**Caenorhabditis elegans ltah-1.1 (Aminopeptidase ltah-1.1) [G5EFT4]**

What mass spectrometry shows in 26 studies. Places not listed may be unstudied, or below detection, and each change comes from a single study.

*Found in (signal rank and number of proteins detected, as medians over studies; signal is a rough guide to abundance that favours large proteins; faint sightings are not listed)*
dauer larva: rank 310 of 3100 (1 study)
larva: rank 440 of 3300 (1 study)
embryo: rank 560 of 1900 (1 study)
whole animal: rank 1000 of 4700 (4 studies, 740 to 1500)
whole organism: rank 1300 of 4100 (6 studies, 920 to 1500)
young adult: rank 1500 of 5200 (2 studies, 850 to 2100)
whole body: rank 1500 of 5100 (8 studies, middle half 1200 to 1800)
gravid adult: rank 1400 of 3400 (1 study)
L4 larva: rank 2100 of 6000 (1 study)
gonad: rank 1700 of 2700 (1 study)

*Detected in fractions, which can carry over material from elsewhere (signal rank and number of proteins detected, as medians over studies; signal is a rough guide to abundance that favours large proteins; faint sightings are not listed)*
whole-animal lysate, insoluble fraction: rank 510 of 2700 (1 study)
whole animal, insoluble fraction: rank 860 of 3900 (1 study)

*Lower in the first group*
added Sip1 vs no added chaperone, in soluble fraction of lysate from non-synchronized hsp-17 deletion Caenorhabditis elegans heated at 37 °C: 1.5x (n=4)